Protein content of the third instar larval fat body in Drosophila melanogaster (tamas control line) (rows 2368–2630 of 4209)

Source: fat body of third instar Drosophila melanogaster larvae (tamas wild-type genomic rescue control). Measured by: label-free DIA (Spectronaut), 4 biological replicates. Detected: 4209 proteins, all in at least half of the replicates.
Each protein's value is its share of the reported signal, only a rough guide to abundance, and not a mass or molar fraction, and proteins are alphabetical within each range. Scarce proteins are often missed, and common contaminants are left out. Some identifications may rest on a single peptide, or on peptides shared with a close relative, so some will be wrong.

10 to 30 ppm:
gene_name	description
15010468	Haloacid dehalogenase-like hydrolase domain-containing protein 2
AC	GH08173p
Acbp8	LD35087p
Acn	Acinus, isoform A
Acyp2	Acylphosphatase-2
Aladin	Aladin
Alg1	ALG1, chitobiosyldiphosphodolichol beta-mannosyltransferase
anon-WO0140519.48	10 kDa heat shock protein, mitochondrial
Arc2	Activity-regulated cytoskeleton associated protein 2
Arfrp1	ADP-ribosylation factor related protein 1
Arl1	ADP-ribosylation factor-like protein 1
Arpc3A	Actin-related protein 2/3 complex subunit 3
AsnRS-m	Asparagine--tRNA ligase
AspRS-m	Aspartyl-tRNA synthetase, mitochondrial, isoform D
Atg4a	Cysteine protease
Atg9	Autophagy-related protein 9
babos	Babos, isoform A
BcDNA:GM08588	RH23915p
BcDNA:RE24439	GEO09993p1
BI-1	Bax inhibitor 1
Bmcp	Mitochondrial uncoupling protein Bmcp
bsk	Stress-activated protein kinase JNK
bt	Bent, isoform F
CAH2	Carbonic anhydrase 2, isoform A
car	Vacuolar protein sorting-associated protein 33A
Cchl	Holocytochrome c-type synthase
cDIP	Common Dpr-interacting protein
CG11935	palmitoyl-protein hydrolase
CG12825-RA	IP04228p
CG15780	IP03738p
CG17726	Protein arginine methyltransferase NDUFAF7 homolog, mitochondrial
CG2614	eEF1A lysine and N-terminal methyltransferase homolog
CG32795	Transmembrane protein 120 homolog
CG32920	RE23139p1
CG45076	Uncharacterized protein CG45076
CG4968	Ubiquitin thioesterase otubain-like
CG5033	Ribosome biogenesis protein BOP1 homolog
cg6961	LD35981p
CG7083	PHAF1 protein CG7083
CG7218	Protein TAPT1 homolog
CG7477	RE59232p
CG8230	Dymeclin
CG9332	Glyoxylate reductase/hydroxypyruvate reductase
cni	Protein cornichon
Cog8	Conserved oligomeric Golgi complex subunit 8
Cortactin	Cortactin, isoform A
Cpr49Ag	Cuticular protein 49Ag
Crag	DENN domain-containing protein Crag
CstF64	Cleavage stimulation factor 64 kD subunit
Ctl2	Choline transporter-like 2
Cubn	Cubilin homolog
Cul1	Cullin homolog 1
Cyfip	Cytoplasmic FMR1-interacting protein
Cyp12a5	Probable cytochrome P450 12a5, mitochondrial
Cyp304a1	Probable cytochrome P450 304a1
Cyp310a1	Probable cytochrome P450 310a1
Cyp4ac1	Probable cytochrome P450 4ac1
Cyp4ad1	Probable cytochrome P450 4ad1
Cyp6a14	Probable cytochrome P450 6a14
cyri	GH09096p
Dap160	Dynamin associated protein 160, isoform G
DCP1	Decapping protein 1, isoform A
DCTN4-p62	Dynactin 4, p62 subunit
Ddx1	ATP-dependent RNA helicase Ddx1
Dmel\CG11655	RH04535p
Dmel\CG11679	GM02445p
Dmel\CG11807	SD03973p
Dmel\CG12224	Aldo_ket_red domain-containing protein
Dmel\CG12567	LD01937p
Dmel\CG13044	LP19160p
Dmel\CG14419	RH61722p
Dmel\CG14434	CG14434-PA
Dmel\CG14572	RE29678p
Dmel\CG14823	Lysozyme
Dmel\CG1486	Pyridoxal-dependent decarboxylase domain-containing protein 1
Dmel\CG1513	Oxysterol-binding protein
Dmel\CG15211	RE01453p
Dmel\CG1582	Putative ATP-dependent RNA helicase DHX57
Dmel\CG1673	Branched-chain-amino-acid aminotransferase
Dmel\CG17266	Peptidyl-prolyl cis-trans isomerase
Dmel\CG17508	RE41154p1
Dmel\CG1890	Tubulin-specific chaperone A
Dmel\CG30345	IP12271p
Dmel\CG30373	GEO08456p1
Dmel\CG31198	Aminopeptidase
Dmel\CG31360	GEO09656p1
Dmel\CG31705	BcDNA.GH07269
Dmel\CG31769	RH26533p
Dmel\CG3223	GH08043p
Dmel\CG32536	LD05272p
Dmel\CG33510	CHK domain-containing protein
Dmel\CG3909	Uncharacterized protein
Dmel\CG42394	HDC12925
Dmel\CG4293	Uncharacterized protein, isoform E
Dmel\CG4849	116 kDa U5 small nuclear ribonucleoprotein component
Dmel\CG5023	GH21596p
Dmel\CG5087	HECT-type E3 ubiquitin transferase
Dmel\CG5290	FI02004p
Dmel\CG5447	Ras modification protein ERF4
Dmel\CG5510	RE50040p
Dmel\CG5886	GH01188p
Dmel\CG6013	GH10002p
Dmel\CG6321	LD15494p
Dmel\CG6465	N-acyl-L-amino-acid amidohydrolase
Dmel\CG7133	DnaJ homolog subfamily B member 9
Dmel\CG7675	GH26851p
Dmel\CG7737	Uncharacterized protein, isoform B
Dmel\CG7768	Peptidyl-prolyl cis-trans isomerase
Dmel\CG7791	Peptidase_M3 domain-containing protein
Dmel\CG7800	FI02011p
Dmel\CG8379	LD33793p
Dmel\CG8613	RE10908p
DOR	Diabetes and obesity regulated, isoform G
Dph2	2-(3-amino-3-carboxypropyl)histidine synthase subunit 2
Dpit47	DNA polymerase interacting tetratricopeptide repeat-containing, protein of 47 kDa
Dref	DNA replication-related element factor, isoform A
Dsp1	High mobility group protein DSP1
ECSIT	Evolutionarily conserved signaling intermediate in Toll pathway, mitochondrial
Edem2	alpha-1,2-Mannosidase
egh	Beta-1,4-mannosyltransferase egh
Elp3	Elongator complex protein 3
ema	Protein CLEC16A homolog
fmt	Fiery mountain, isoform B
Fpgs	Folylpolyglutamate synthase
fwe	Calcium channel flower
fws	Conserved oligomeric Golgi complex subunit 5
gbb	Protein 60A
GCC185	FI04457p
Gint3	GDI interacting protein 3, isoform B
GLS	Glutaminase
Gprk2	G protein-coupled receptor kinase 2
Graf	Rho GTPase-activating protein Graf
GstT2	Glutathione S transferase T2
GstZ1	Probable maleylacetoacetate isomerase 1
gw	Protein Gawky
Hayan	Serine protease Hayan
heix	UbiA prenyltransferase domain-containing protein 1 homolog
Hem	Membrane-associated protein Hem
heph	Hephaestus, isoform Z
Herc4	HECT and RLD domain containing E3 ubiquitin ligase 4, isoform C
Herp	Homocysteine-induced endoplasmic reticulum protein, isoform A
hfw	Protein halfway
hnRNP	Uncharacterized protein, isoform B
Hs2st	Heparin sulfate O-sulfotransferase
hzg	Phosphatase Herzog
ifc	Sphingolipid delta(4)-desaturase DES1
ImpL2	Neural/ectodermal development factor IMP-L2
Josd	Josephin-like protein
jtb	Jetboil
Karl	Karl, isoform A
Klp10A	Kinesin-like protein Klp10A
krz	Kurtz arrestin
kumpel	Kin of rumpel, isoform D
l(1)G0193	Lethal (1) G0193, isoform B
l(1)G0196	Inositol hexakisphosphate and diphosphoinositol-pentakisphosphate kinase
Lamtor2	Ragulator complex protein LAMTOR2 homolog
Lasp	LIM and SH3 domain protein Lasp
Lcp4	Larval cuticle protein 4
lolal	Longitudinals lacking protein-like
Lrpprc2	EG:BACN32G11.3 protein
LSm1	U6 snRNA-associated Sm-like protein LSm1
Mdr49	Multidrug resistance protein homolog 49
Mdr50	ABC-type xenobiotic transporter
MED16	Mediator of RNA polymerase II transcription subunit 16
miple2	Midkine and pleiotrophin 2, isoform D
Mkk4	MAP kinase kinase 4, isoform A
Mlc1	Myosin light chain alkali
Mondo	LD38259p
Mpcp1	Phosphate carrier protein, mitochondrial
mRpL51	Large ribosomal subunit protein mL51
mRpS18A	Large ribosomal subunit protein mL66
mRpS18B	28S ribosomal protein S18-2, mitochondrial
mRpS18C	GEO10172p1
mRpS2	Mitochondrial ribosomal protein S2
mRpS5	Mitochondrial ribosomal protein S5, isoform A
mRRF1	Ribosome-recycling factor, mitochondrial
mt:ND5	NADH-ubiquinone oxidoreductase chain 5
Muc11A	Mucin 11A
Mvk	Mevalonate kinase
Mvl	Malvolio, isoform G
mxt	Eukaryotic translation initiation factor 4E-binding protein Mextli
NaPi-T	Na[+]-dependent inorganic phosphate cotransporter, isoform A
Ndae1	Anion exchange protein
Nep6	FI12805p
Nepl18	Neprilysin-like 18
Nop10	H/ACA ribonucleoprotein complex subunit 3
Nopp140	Nopp140, isoform E
Ns1	Guanine nucleotide-binding protein-like 3 homolog
Nubpl	Iron-sulfur cluster transfer protein Nubpl
Nup205	Nuclear pore complex protein Nup205
Nup62	Nuclear pore glycoprotein p62
Obp56a	General odorant-binding protein 56a
ogre	Innexin inx1
Ostm1	GH26007p
oys	Lysophospholipid acyltransferase 6
papi	Tudor and KH domain-containing protein homolog
parvin	GH23568p
PCNA	Proliferating cell nuclear antigen
Pdp	GM14286p
Pex11ab	Peroxin 11
Pgant5	Polypeptide N-acetylgalactosaminyltransferase 5
PGRP-LB	Peptidoglycan-recognition protein LB
PIG-S	Phosphatidylinositol glycan anchor biosynthesis class S
PIG-T	Phosphatidylinositol glycan anchor biosynthesis class T
Polr1D	DNA-directed RNA polymerases I and III subunit RPAC2
Pop2	CCR4-NOT transcription complex subunit 7
Prp39	Pre-mRNA-processing factor 39
Prp8	Pre-mRNA processing factor 8
Ptp69D	Tyrosine-protein phosphatase 69D
qkr58E-1	Quaking related 58E-1, isoform D
Rab10	LD39986p
Rab3-GAP	Rab3 GTPase-activating protein non-catalytic subunit
RanBP3	Ran binding protein 3, isoform B
Rb97D	Ribonucleoprotein RB97D
RhoL	Ras-like GTP-binding protein RhoL
Rnf11	GEO07743p1
RpL29	Large ribosomal subunit protein eL29
Rpt4R	AT06668p
RtcB	RNA-splicing ligase RtcB homolog
SC35	LD32469p
scramb2	Phospholipid scramblase
scrib	Protein lap4
Sec10	Exocyst complex component 5
SF1	Branchpoint-bridging protein
Sgs5bis	Sgs5bis
Sgt1	CG9617 protein
sls	Sallimus, isoform T
SNF4Agamma	IP17340p
Snx17	LD15323p
spag	RNA polymerase II-associated protein 3
SPARC	BM-40
Srr	L-serine deaminase
Ssrp	FACT complex subunit Ssrp1
stac	Protein unc-13 homolog 4B
Sting	Stimulator of interferon genes protein homolog
Strica	DREAM
Syx5	Syntaxin-5
Tap42	LD07294p
tapas	MIP19735p
Tcs3	Probable tRNA N6-adenosine threonylcarbamoyltransferase
THADA	tRNA (32-2'-O)-methyltransferase regulator THADA
Tim9b	Mitochondrial import inner membrane translocase subunit Tim10B
Timmdc1	Complex I assembly factor TIMMDC1, mitochondrial
TMPK	Thymidylate kinase
tst	LD23303p
U2A	Probable U2 small nuclear ribonucleoprotein A'
U2af38	Splicing factor U2af 38 kDa subunit
U2af50	Splicing factor U2AF 50 kDa subunit
Ubc6	Ubiquitin-conjugating enzyme E2-17 kDa
Ube4A	Ubiquitin conjugation factor E4 A
Ublcp1	Ubiquitin-like domain-containing CTD phosphatase 1
Ufc1	Ubiquitin-fold modifier-conjugating enzyme 1
Ugt36D1	UDP-glucuronosyltransferase
unc-45	FI21225p1
Uros1	Hydroxymethylbilane hydrolyase [cyclizing]
Usp47	Ubiquitin carboxyl-terminal hydrolase 47
Wbp2	MIP27169p
Wdr82	WD repeat-containing protein 82
wupA	Troponin I
Wwox	WW domain-containing oxidoreductase
yellow-d	GH10609p
ytr	U4/U6.U5 small nuclear ribonucleoprotein 27 kDa protein
Zn72D	Zinc-finger protein at 72D, isoform B